BT_0217 (Nitroreductase-like protein), Bacteroides thetaiotaomicron

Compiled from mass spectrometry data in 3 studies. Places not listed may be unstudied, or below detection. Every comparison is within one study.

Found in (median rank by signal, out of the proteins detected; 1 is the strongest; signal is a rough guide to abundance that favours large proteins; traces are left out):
- cultured cells | rank 640 of 2000 (2 studies, 490 to 800)

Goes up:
- outer membrane vesicles from cultures of Bacteroides thetaiotaomicron VPI-5482 | glucose-6-phosphate dehydrogenase (BT1221) deletion vs wild type | 3.5× (n=5)
- whole cells of Bacteroides thetaiotaomicron VPI-5482 | BT1221 (G6PDH) deletion vs wild type | 1.6× (n=6)
- whole cells of Bacteroides thetaiotaomicron VPI-5482 | rokA (glucokinase) deletion vs wild type | 1.6× (n=5)
- whole cells of Bacteroides thetaiotaomicron VPI-5482 | rokA deletion in ppGpp0 background vs ppGpp0 alone | 1.7× (n=6)